# Proteome of healthy mouse lung tissue (control mice) (1 to 507 of 9141)

Whole lungs were taken from untreated control mice in a study of bleomycin-induced pulmonary fibrosis, and their proteins were measured by label-free data-independent mass spectrometry. Bleomycin is a DNA-damaging anticancer drug that injures lung epithelium when given to mice, which then develop fibrosis resembling the human disease. These control lungs received neither bleomycin nor the test compound osmundacetone.

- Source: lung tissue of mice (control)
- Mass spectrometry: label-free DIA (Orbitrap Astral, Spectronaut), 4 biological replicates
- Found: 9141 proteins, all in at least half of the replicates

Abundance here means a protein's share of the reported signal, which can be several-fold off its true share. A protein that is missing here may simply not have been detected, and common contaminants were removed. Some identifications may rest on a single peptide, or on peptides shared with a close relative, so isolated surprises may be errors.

gene	protein	share (ppm)
Hbb-b1	Hemoglobin subunit beta-1	46000
Hba	Hemoglobin subunit alpha	37000
Actb	Actin, cytoplasmic 1	13000
H2ac20	Histone H2A type 2-C	12000
H4c1	Histone H4	11000
H2bc7	Histone H2B type 1-F/J/L	10000
Cbr2	Carbonyl reductase [NADPH] 2	9700
Alb	Albumin	8400
Prdx6	Peroxiredoxin-6	5600
Selenbp1	Methanethiol oxidase	5100
Tuba1b	Tubulin alpha-1B chain	4800
Inmt	Indolethylamine N-methyltransferase	4700
H1-3	Histone H1.3	4700
Scgb1a1	Uteroglobin	4300
Ager	Advanced glycosylation end product-specific receptor	4100
Rdx	Radixin	3500
Anxa5	Annexin A5	3200
Tubb4b	Tubulin beta-4B chain	3000
H1-4	Histone H1.4	3000
Vim	Vimentin	3000
Slc25a5	ADP/ATP translocase 2	2800
Ppia	Peptidyl-prolyl cis-trans isomerase A	2800
Cavin2	Caveolae-associated protein 2	2800
Apoa1	Apolipoprotein A-I	2500
Ehd2	EH domain-containing protein 2	2500
Aldh1a1	Aldehyde dehydrogenase 1A1	2400
Dpysl2	Dihydropyrimidinase-related protein 2	2300
H3c1	Histone H3.1	2300
Myl6	Myosin light polypeptide 6	2200
Ywhab	14-3-3 protein beta/alpha	2100
Gstm1	Glutathione S-transferase Mu 1	1900
Acta2	Actin, aortic smooth muscle	1900
Anxa3	Annexin A3	1900
Cfl1	Cofilin-1	1800
Atp5f1b	ATP synthase F(1) complex catalytic subunit beta, mitochondrial	1800
Pfn1	Profilin-1	1800
Eef1a1	Elongation factor 1-alpha 1	1800
Aldh2	Aldehyde dehydrogenase, mitochondrial	1800
Msn	Moesin	1800
Cyp2f2	Cytochrome P450 2F2	1700
Serpina1b	Alpha-1-antitrypsin 1-2	1700
H1-5	Histone H1.5	1700
Atp5f1a	ATP synthase F(1) complex subunit alpha, mitochondrial	1700
Vcl	Vinculin	1700
Rap1a	Ras-related protein Rap-1A	1700
Ehd4	EH domain-containing protein 4	1700
Arf1	ADP-ribosylation factor 1	1700
Ca2	Carbonic anhydrase 2	1600
Tgm2	Protein-glutamine gamma-glutamyltransferase 2	1600
Idh2	Isocitrate dehydrogenase [NADP], mitochondrial	1600
Gsta3	Glutathione S-transferase A3	1600
Actg1	Actin, cytoplasmic 2	1600
Slc25a4	ADP/ATP translocase 1	1600
Prdx1	Peroxiredoxin-1	1600
Ywhaz	14-3-3 protein zeta/delta	1500
Anxa2	Annexin A2	1500
Hsp90ab1	Heat shock protein HSP 90-beta	1500
Pkm	Pyruvate kinase PKM	1500
Pdia3	Protein disulfide-isomerase A3	1500
Hspa8	Heat shock cognate 71 kDa protein	1500
Gstm2	Glutathione S-transferase Mu 2	1500
Tubb5	Tubulin beta-5 chain	1400
Fmo2	Dimethylaniline monooxygenase [N-oxide-forming] 2	1400
Mal2	Protein MAL2	1400
Mdh2	Malate dehydrogenase, mitochondrial	1400
Tln1	Talin-1	1400
Myh10	Myosin-10	1400
Tagln2	Transgelin-2	1400
Sod1	Superoxide dismutase [Cu-Zn]	1400
Serpina3m	Serine protease inhibitor A3M	1400
Prdx2	Peroxiredoxin-2	1300
Rsu1	Ras suppressor protein 1	1300
Hspa2	Heat shock-related 70 kDa protein 2	1300
H1-0	Histone H1.0	1300
Ldha	L-lactate dehydrogenase A chain	1300
Clic5	Chloride intracellular channel protein 5	1300
Myh14	Myosin-14	1300
Fbln5	Fibulin-5	1300
Icam1	Intercellular adhesion molecule 1	1300
Tf	Serotransferrin	1300
Dpep1	Dipeptidase 1	1300
Anxa6	Annexin A6	1200
Slc4a1	Band 3 anion transport protein	1200
Bcam	Basal cell adhesion molecule	1200
Cd36	Platelet glycoprotein 4	1200
Gsto1	Glutathione S-transferase omega-1	1200
Cavin1	Caveolae-associated protein 1	1200
Aldh1a7	Aldehyde dehydrogenase, cytosolic 1	1200
Eno1	Alpha-enolase	1200
Myh9	Myosin-9	1200
Calm1	Calmodulin-1	1200
Lcp1	Plastin-2	1200
Prx	Periaxin	1100
Vdac1	Non-selective voltage-gated ion channel VDAC1	1100
Sptbn1	Spectrin beta chain, non-erythrocytic 1	1100
Pzp	Pregnancy zone protein	1100
Flna	Filamin-A	1100
Sptan1	Spectrin alpha chain, non-erythrocytic 1	1100
Sftpb	Pulmonary surfactant-associated protein B	1100
Tpm3	Tropomyosin alpha-3 chain	1100
Tns1	Tensin-1	1100
Ptms	Parathymosin	1100
P4hb	Protein disulfide-isomerase	1100
Gapdh	Glyceraldehyde-3-phosphate dehydrogenase	1100
Tagln	Transgelin	1100
Tuba3a	Tubulin alpha-3 chain	1100
Lum	Lumican	1100
Tpm1	Tropomyosin alpha-1 chain	1100
Fmo1	Flavin-containing monooxygenase 1	1100
Cltc	Clathrin heavy chain 1	1100
Pklr	Pyruvate kinase PKLR	1100
Myh11	Myosin-11	1100
Aldoa	Fructose-bisphosphate aldolase A	1000
Tubb2a	Tubulin beta-2A chain	1000
Rarres2	Retinoic acid receptor responder protein 2	1000
Rac1	Ras-related C3 botulinum toxin substrate 1	1000
Ces1d	Carboxylesterase 1D	1000
Hspa5	Endoplasmic reticulum chaperone BiP	1000
Rps10	Small ribosomal subunit protein eS10	1000
Ehd3	EH domain-containing protein 3	1000
Psme1	Proteasome activator complex subunit 1	1000
Serpina1a	Alpha-1-antitrypsin 1-1	1000
Pgk1	Phosphoglycerate kinase 1	1000
Ap2a1	AP-2 complex subunit alpha-1	990
Dstn	Destrin	980
Col1a1	Collagen alpha-1(I) chain	980
Prdx5	Peroxiredoxin-5, mitochondrial	980
Hspb1	Heat shock protein beta-1	970
Gsn	Gelsolin	960
Cdc42	Cell division control protein 42 homolog	960
Vat1	Synaptic vesicle membrane protein VAT-1 homolog	950
Lmna	Prelamin-A/C	950
Fhl1	Four and a half LIM domains protein 1	940
Iqgap1	Ras GTPase-activating-like protein IQGAP1	940
Gnb2	Guanine nucleotide-binding protein G(I)/G(S)/G(T) subunit beta-2	940
Myh6	Myosin-6	940
Akr1b1	Aldo-keto reductase family 1 member B1	940
Txn	Thioredoxin	900
Adh1	Alcohol dehydrogenase 1	900
Hsp90aa1	Heat shock protein HSP 90-alpha	900
Cat	Catalase	900
Cyp4b1	Cytochrome P450 4B1	890
Gprc5a	Retinoic acid-induced protein 3	880
Hmgb1	High mobility group protein B1	870
Actn1	Alpha-actinin-1	870
Aco2	Aconitate hydratase, mitochondrial	850
Atp5mf	ATP synthase F(0) complex subunit f, mitochondrial	850
Vdac2	Non-selective voltage-gated ion channel VDAC2	840
Hpx	Hemopexin	840
H2az1	Histone H2A.Z	840
Krt8	Keratin, type II cytoskeletal 8	840
Ywhae	14-3-3 protein epsilon	840
Lyz2	Lysozyme C-2	840
Hsp90b1	Endoplasmin	840
Tkt	Transketolase	830
Eef2	Elongation factor 2	830
Nme2	Nucleoside diphosphate kinase B	820
Rras	Ras-related protein R-Ras	820
Calr	Calreticulin	820
Bgn	Biglycan	820
Clic4	Chloride intracellular channel protein 4	810
Myl12b	Myosin regulatory light chain 12B	800
Clic1	Chloride intracellular channel protein 1	800
Nid1	Nidogen-1	790
Ttr	Transthyretin	790
Trap1	Heat shock protein 75 kDa, mitochondrial	790
Ehd1	EH domain-containing protein 1	790
S100a9	Protein S100-A9	790
Hadh	Hydroxyacyl-coenzyme A dehydrogenase, mitochondrial	770
Cs	Citrate synthase, mitochondrial	770
Rplp0	Large ribosomal subunit protein uL10	770
Cyp2b10	Cytochrome P450 2B10	770
Cyb5a	Cytochrome b5	760
Apoa4	Apolipoprotein A-IV	760
Itgb1	Integrin beta-1	760
Hadhb	Trifunctional enzyme subunit beta, mitochondrial	760
Cyb5r3	NADH-cytochrome b5 reductase 3	750
Tjp1	Tight junction protein 1	750
Vcp	Transitional endoplasmic reticulum ATPase	750
Macroh2a1	Core histone macro-H2A.1	750
Etfa	Electron transfer flavoprotein subunit alpha, mitochondrial	750
Capza2	F-actin-capping protein subunit alpha-2	740
Myo1c	Unconventional myosin-Ic	740
Rps25	Small ribosomal subunit protein eS25	730
Anxa1	Annexin A1	730
Cycs	Cytochrome c, somatic	730
Cav1	Caveolin-1	730
Cnn1	Calponin-1	730
Prelp	Prolargin	730
Pebp1	Phosphatidylethanolamine-binding protein 1	720
Rtn4	Reticulon-4	720
Hspe1	10 kDa heat shock protein, mitochondrial	720
Ncl	Nucleolin	720
Fasn	Fatty acid synthase	720
Anxa4	Annexin A4	710
Gstp1	Glutathione S-transferase P 1	710
Mif	Macrophage migration inhibitory factor	710
Gpi	Glucose-6-phosphate isomerase	700
Idh1	Isocitrate dehydrogenase [NADP] cytoplasmic	700
Mylk	Myosin light chain kinase, smooth muscle	700
Hopx	Homeodomain-only protein	700
Ephx1	Epoxide hydrolase 1	700
Por	NADPH--cytochrome P450 reductase	700
Slc25a3	Solute carrier family 25 member 3	700
Arpc4	Actin-related protein 2/3 complex subunit 4	690
Col6a1	Collagen alpha-1(VI) chain	690
Flnc	Filamin-C	690
Aqp5	Aquaporin-5	680
Pdia6	Protein disulfide-isomerase A6	680
Tpm4	Tropomyosin alpha-4 chain	680
Gdi2	Rab GDP dissociation inhibitor beta	680
Krt19	Keratin, type I cytoskeletal 19	680
Actn4	Alpha-actinin-4	680
Anp32a	Acidic leucine-rich nuclear phosphoprotein 32 family member A	670
Crip2	Cysteine-rich protein 2	670
Got2	Aspartate aminotransferase, mitochondrial	670
Krt7	Keratin, type II cytoskeletal 7	670
Des	Desmin	670
Acadl	Long-chain specific acyl-CoA dehydrogenase, mitochondrial	660
Rps3	Small ribosomal subunit protein uS3	660
Gucy1b1	Guanylate cyclase soluble subunit beta-1	660
Park7	Parkinson disease protein 7 homolog	660
C3	Complement C3	660
Ppp2r1a	Serine/threonine-protein phosphatase 2A 65 kDa regulatory subunit A alpha isoform	660
Slc25a19	Mitochondrial thiamine pyrophosphate carrier	660
Pcbp1	Poly(rC)-binding protein 1	660
Phb1	Prohibitin 1	660
Serpina1d	Alpha-1-antitrypsin 1-4	650
Rab11b	Ras-related protein Rab-11B	650
Eif5a	Eukaryotic translation initiation factor 5A-1	650
Ilk	Scaffold protein ILK	640
Pakap	PALM2-AKAP2 fusion protein	640
Hnrnpa3	Heterogeneous nuclear ribonucleoprotein A3	640
Tpi1	Triosephosphate isomerase	640
Ctnna1	Catenin alpha-1	630
Dpysl3	Dihydropyrimidinase-related protein 3	630
Arhgdia	Rho GDP-dissociation inhibitor 1	630
Coro1a	Coronin-1A	630
Akr1a1	Aldo-keto reductase family 1 member A1	630
Atp2a2	Sarcoplasmic/endoplasmic reticulum calcium ATPase 2	630
Hnrnpa2b1	Heterogeneous nuclear ribonucleoproteins A2/B1	620
Rplp2	Large ribosomal subunit protein P2	620
Ace	Angiotensin-converting enzyme	620
Ddt	D-dopachrome decarboxylase	620
Hspd1	60 kDa heat shock protein, mitochondrial	620
Cox4i1	Cytochrome c oxidase subunit 4 isoform 1, mitochondrial	620
Rps16	Small ribosomal subunit protein uS9	620
Parva	Alpha-parvin	610
Lgals1	Galectin-1	610
S100a11	Protein S100-A11	610
Rps27a	Ubiquitin-ribosomal protein eS31 fusion protein	610
Acadm	Medium-chain specific acyl-CoA dehydrogenase, mitochondrial	610
Acly	ATP-citrate synthase	610
Hspa12b	Heat shock 70 kDa protein 12B	610
Rpsa	Small ribosomal subunit protein uS2	610
Fnbp1l	Formin-binding protein 1-like	610
Vdac3	Non-selective voltage-gated ion channel VDAC3	600
Myl7	Myosin regulatory light chain 2, atrial isoform	600
Hsd11b1	11-beta-hydroxysteroid dehydrogenase 1	600
Rps13	Small ribosomal subunit protein uS15	600
Cct8	T-complex protein 1 subunit theta	600
Gpx1	Glutathione peroxidase 1	600
Rab5a	Ras-related protein Rab-5A	590
Cox5a	Cytochrome c oxidase subunit 5A, mitochondrial	590
Spta1	Spectrin alpha chain, erythrocytic 1	590
Ogn	Mimecan	590
Ctnnd1	Catenin delta-1	590
Wdr1	WD repeat-containing protein 1	590
Hnrnpd	Heterogeneous nuclear ribonucleoprotein D0	590
Col6a2	Collagen alpha-2(VI) chain	590
Septin11	Septin-11	590
Csrp1	Cysteine and glycine-rich protein 1	590
Actr3	Actin-related protein 3	580
Lta4h	Leukotriene A-4 hydrolase	580
Myl4	Myosin light chain 4	580
Atp5po	ATP synthase peripheral stalk subunit OSCP, mitochondrial	580
Decr1	2,4-dienoyl-CoA reductase [(3E)-enoyl-CoA-producing], mitochondrial	580
Glo1	Lactoylglutathione lyase	580
Ldhb	L-lactate dehydrogenase B chain	580
Ddx39b	Spliceosome RNA helicase Ddx39b	580
Rpl4	Large ribosomal subunit protein uL4	580
Sec61g	Protein transport protein Sec61 subunit gamma	580
Dlat	Dihydrolipoyllysine-residue acetyltransferase component of pyruvate dehydrogenase complex, mitochondrial	570
Hspa1b	Heat shock 70 kDa protein 1B	570
Rps6	Small ribosomal subunit protein eS6	570
Pygm	Glycogen phosphorylase, muscle form	570
Aox3	Aldehyde oxidase 3	570
Cndp2	Cytosolic non-specific dipeptidase	570
Epb41l2	Band 4.1-like protein 2	570
Rab7a	Ras-related protein Rab-7a	570
Oat	Ornithine aminotransferase, mitochondrial	570
Myo1b	Unconventional myosin-Ib	570
Lmnb1	Lamin-B1	560
Rps4x	Small ribosomal subunit protein eS4	560
Ahcy	Adenosylhomocysteinase	560
Ighg2b	Immunoglobulin heavy constant gamma 2B	560
Maoa	Amine oxidase [flavin-containing] A	560
Sptb	Spectrin beta chain, erythrocytic	560
Rps12	Small ribosomal subunit protein eS12	560
Pabpc1	Polyadenylate-binding protein 1	560
Wars1	Tryptophan--tRNA ligase, cytoplasmic	560
Aldh1a2	Retinal dehydrogenase 2	560
Ogdh	2-oxoglutarate dehydrogenase complex component E1	550
Etfb	Electron transfer flavoprotein subunit beta	550
Rpl27a	Large ribosomal subunit protein uL15	550
Clic3	Chloride intracellular channel protein 3	550
Rhoc	Rho-related GTP-binding protein RhoC	550
Snrnp70	U1 small nuclear ribonucleoprotein 70 kDa	550
Mdh1	Malate dehydrogenase, cytoplasmic	550
Ppp2cb	Serine/threonine-protein phosphatase 2A catalytic subunit beta isoform	540
Hnrnpc	Heterogeneous nuclear ribonucleoproteins C1/C2	540
Eif4a1	Eukaryotic initiation factor 4A-I	540
Gna11	Guanine nucleotide-binding protein subunit alpha-11	540
Serpinb6	Serpin B6	540
Plec	Plectin	540
Pafah1b2	Platelet-activating factor acetylhydrolase IB subunit alpha2	540
Rps2	Small ribosomal subunit protein uS5	540
Fgb	Fibrinogen beta chain	530
H2-K1	H-2 class I histocompatibility antigen, K-B alpha chain	530
Mtco2	Cytochrome c oxidase subunit 2	530
Ndufa4	Cytochrome c oxidase subunit NDUFA4	520
H1-2	Histone H1.2	520
Itga1	Integrin alpha-1	520
Eef1d	Elongation factor 1-delta	520
Ube2n	Ubiquitin-conjugating enzyme E2 N	520
Sec14l2	SEC14-like protein 2	520
Hnrnpm	Heterogeneous nuclear ribonucleoprotein M	520
Blvrb	Flavin reductase (NADPH)	520
Rhoa	Transforming protein RhoA	520
Pcbp2	Poly(rC)-binding protein 2	510
Ddx39a	ATP-dependent RNA helicase DDX39A	510
Ppib	Peptidyl-prolyl cis-trans isomerase B	510
Fh	Fumarate hydratase, mitochondrial	500
Ran	GTP-binding nuclear protein Ran	500
Ca1	Carbonic anhydrase 1	500
Hp	Haptoglobin	500
Ptbp1	Polypyrimidine tract-binding protein 1	500
Tppp3	Tubulin polymerization-promoting protein family member 3	500
Lamc1	Laminin subunit gamma-1	500
Ckb	Creatine kinase B-type	500
St13	Hsc70-interacting protein	500
Hnrnpu	Heterogeneous nuclear ribonucleoprotein U	500
Hnrnpab	Heterogeneous nuclear ribonucleoprotein A/B	500
Lman2	Vesicular integral-membrane protein VIP36	500
Atp2a3	Sarcoplasmic/endoplasmic reticulum calcium ATPase 3	500
Mb	Myoglobin	500
Macf1	Microtubule-actin cross-linking factor 1, isoforms 1/2/3/4	500
Canx	Calnexin	500
Pnp	Purine nucleoside phosphorylase	500
Ube2v1	Ubiquitin-conjugating enzyme E2 variant 1	490
Acaa2	3-ketoacyl-CoA thiolase, mitochondrial	490
Acp1	Low molecular weight phosphotyrosine protein phosphatase	490
Slc25a11	Mitochondrial 2-oxoglutarate/malate carrier protein	490
Uba1	Ubiquitin-like modifier-activating enzyme 1	490
Tufm	Elongation factor Tu, mitochondrial	490
Kng1	Kininogen-1	490
Fgg	Fibrinogen gamma chain	480
Samhd1	Deoxynucleoside triphosphate triphosphohydrolase SAMHD1	480
Taldo1	Transaldolase	480
Myl3	Myosin light chain 3	480
Cct2	T-complex protein 1 subunit beta	480
Gpx3	Glutathione peroxidase 3	480
Tmpo	Lamina-associated polypeptide 2, isoforms alpha/zeta	480
Capn2	Calpain-2 catalytic subunit	480
Tefm	Transcription elongation factor, mitochondrial	480
Atp1b3	Sodium/potassium-transporting ATPase subunit beta-3	470
Dync1h1	Cytoplasmic dynein 1 heavy chain 1	470
Itga3	Integrin alpha-3	470
Ywhaq	14-3-3 protein theta	470
Atp1a1	Sodium/potassium-transporting ATPase subunit alpha-1	470
Mcu	Calcium uniporter protein, mitochondrial	470
Hmgb2	High mobility group protein B2	470
Cct3	T-complex protein 1 subunit gamma	470
Psma7	Proteasome subunit alpha type-7	470
Rps28	Small ribosomal subunit protein eS28	470
Adk	Adenosine kinase	460
Apoh	Beta-2-glycoprotein 1	460
Gnb1	Guanine nucleotide-binding protein G(I)/G(S)/G(T) subunit beta-1	460
Prep	Prolyl endopeptidase	460
P01864	Ig gamma-2A chain C region secreted form	460
Mcam	Cell surface glycoprotein MUC18	460
Ca4	Carbonic anhydrase 4	460
Ddah2	Putative hydrolase DDAH2	460
Sh3bgrl	Adapter Sh3bgrl	450
Afg2a	ATPase family gene 2 protein homolog A	450
Cab39	Calcium-binding protein 39	450
Eci1	Enoyl-CoA delta isomerase 1, mitochondrial	450
Hnrnpk	Heterogeneous nuclear ribonucleoprotein K	450
Xdh	Xanthine dehydrogenase/oxidase	450
Rpl14	Large ribosomal subunit protein eL14	450
Rpl13	Large ribosomal subunit protein eL13	450
Ptges3	Prostaglandin E synthase 3	450
Anxa7	Annexin A7	450
Aldh6a1	Methylmalonate-semialdehyde/malonate-semialdehyde dehydrogenase [acylating], mitochondrial	450
Rpl27	Large ribosomal subunit protein eL27	450
Arhgef12	Rho guanine nucleotide exchange factor 12	440
Rpl6	Large ribosomal subunit protein eL6	440
Cct6a	T-complex protein 1 subunit zeta	440
Pecam1	Platelet endothelial cell adhesion molecule	440
Cand1	Cullin-associated NEDD8-dissociated protein 1	440
Gclc	Glutamate--cysteine ligase catalytic subunit	440
Plvap	Plasmalemma vesicle-associated protein	440
Fermt2	Fermitin family homolog 2	440
Serpinh1	Serpin H1	440
Esyt1	Extended synaptotagmin-1	440
Nherf2	Na(+)/H(+) exchange regulatory cofactor NHE-RF2	440
Nid2	Nidogen-2	440
Pls3	Plastin-3	440
Rps3a	Small ribosomal subunit protein eS1	440
Limch1	LIM and calponin homology domains-containing protein 1	440
Cd93	Complement component C1q receptor	430
Scp2	Sterol carrier protein 2	430
Tubb6	Tubulin beta-6 chain	430
Itga8	Integrin alpha-8	430
Serpina3k	Serine protease inhibitor A3K	430
Cmpk1	UMP-CMP kinase	430
Uqcrc1	Cytochrome b-c1 complex subunit 1, mitochondrial	430
Pgam1	Phosphoglycerate mutase 1	430
Rpl12	Large ribosomal subunit protein uL11	430
Myo1d	Unconventional myosin-Id	430
Cpne1	Copine-1	430
Abracl	Costars family protein ABRACL	430
Lamp2	Lysosome-associated membrane glycoprotein 2	430
S100a6	Protein S100-A6	420
Mapk3	Mitogen-activated protein kinase 3	420
Alcam	CD166 antigen	420
Nap1l1	Nucleosome assembly protein 1-like 1	420
Pgrmc1	Membrane-associated progesterone receptor component 1	420
H2ax	Histone H2AX	420
Map4	Microtubule-associated protein 4	420
Hint1	Adenosine 5'-monophosphoramidase HINT1	420
Gc	Vitamin D-binding protein	420
Rab1a	Ras-related protein Rab-1A	420
Hadha	Trifunctional enzyme subunit alpha, mitochondrial	420
Calcrl	Calcitonin gene-related peptide type 1 receptor	420
Psma1	Proteasome subunit alpha type-1	420
Nras	GTPase NRas	420
Stip1	Stress-induced-phosphoprotein 1	410
Sod2	Superoxide dismutase [Mn], mitochondrial	410
Psmb2	Proteasome subunit beta type-2	410
Lamb1	Laminin subunit beta-1	410
Idh3a	Isocitrate dehydrogenase [NAD] subunit alpha, mitochondrial	410
Atp5pd	ATP synthase peripheral stalk subunit d, mitochondrial	410
Tjp2	Tight junction protein 2	410
Atp2b1	Plasma membrane calcium-transporting ATPase 1	410
Arf4	ADP-ribosylation factor 4	410
Arf6	ADP-ribosylation factor 6	410
Ddx17	Probable ATP-dependent RNA helicase DDX17	410
Chil3	Chitinase-like protein 3	410
Pc	Pyruvate carboxylase, mitochondrial	410
Sar1b	Small COPII coat GTPase SAR1B	410
Aqp1	Aquaporin-1	410
Psma4	Proteasome subunit alpha type-4	410
Ddx5	Probable ATP-dependent RNA helicase DDX5	410
Agrn	Agrin	410
Niban2	Protein Niban 2	410
Enpep	Glutamyl aminopeptidase	410
Ddost	Dolichyl-diphosphooligosaccharide--protein glycosyltransferase 48 kDa subunit	410
Mug1	Murinoglobulin-1	400
Phb2	Prohibitin-2	400
Abhd14b	Putative protein-lysine deacylase ABHD14B	400
Naxe	NAD(P)H-hydrate epimerase	400
Coro1c	Coronin-1C	400
Ctnnb1	Catenin beta-1	400
Chil4	Chitinase-like protein 4	400
Prdx3	Thioredoxin-dependent peroxide reductase, mitochondrial	400
Slc44a2	Choline transporter-like protein 2	400
Cttn	Src substrate cortactin	400
Rps23	Small ribosomal subunit protein uS12	400
Ak3	GTP:AMP phosphotransferase AK3, mitochondrial	400
Tspan8	Tetraspanin-8	400
Gnai2	Guanine nucleotide-binding protein G(i) subunit alpha-2	400
Cox6b1	Cytochrome c oxidase subunit 6B1	400
Rpl26	Large ribosomal subunit protein uL24	400
Hpca	Neuron-specific calcium-binding protein hippocalcin	400
Rpl8	Large ribosomal subunit protein uL2	400
Eif4b	Eukaryotic translation initiation factor 4B	400
Sntb2	Beta-2-syntrophin	390
Sfxn3	Sideroflexin-3	390
Acot1	Acyl-coenzyme A thioesterase 1	390
Txndc5	Thioredoxin domain-containing protein 5	390
Myl9	Myosin regulatory light polypeptide 9	390
S100a10	Protein S100-A10	390
Hspa9	Stress-70 protein, mitochondrial	390
Rps7	Small ribosomal subunit protein eS7	390
Tst	Thiosulfate sulfurtransferase	390
Isg15	Ubiquitin-like protein ISG15	390
Sftpc	Surfactant protein C	390
Pdha1	Pyruvate dehydrogenase E1 component subunit alpha, somatic form, mitochondrial	390
Ezr	Ezrin	390
Usp5	Ubiquitin carboxyl-terminal hydrolase 5	380
Ptma	Prothymosin alpha	380
Jup	Junction plakoglobin	380
Tmem43	Transmembrane protein 43	380
Pdhb	Pyruvate dehydrogenase E1 component subunit beta, mitochondrial	380
Glud1	Glutamate dehydrogenase 1, mitochondrial	380
Hnrnph1	Heterogeneous nuclear ribonucleoprotein H	380
Tpm2	Tropomyosin beta chain	380
Ap2a2	AP-2 complex subunit alpha-2	380
Atp5me	ATP synthase F(0) complex subunit e, mitochondrial	380
Gyg1	Glycogenin-1	380
Lims1	LIM and senescent cell antigen-like-containing domain protein 1	380
Rps18	Small ribosomal subunit protein uS13	380
Atp5f1d	ATP synthase F(1) complex subunit delta, mitochondrial	380
Rab6b	Ras-related protein Rab-6B	380
Nol7	U3 small nucleolar RNA-associated protein NOL7	380
Arpc5	Actin-related protein 2/3 complex subunit 5	380

Hemoglobin chains lead the list, and albumin, apolipoprotein A-I and alpha-1-antitrypsin rank high, because lung tissue holds a lot of blood. Lung cell markers are prominent: the alveolar type I cell receptor Ager, and the airway club cell proteins uteroglobin (Scgb1a1) and cytochrome P450 2F2. Detoxifying enzymes abundant in the mouse airway, such as carbonyl reductase 2, indolethylamine N-methyltransferase and Selenbp1, also rank near the top.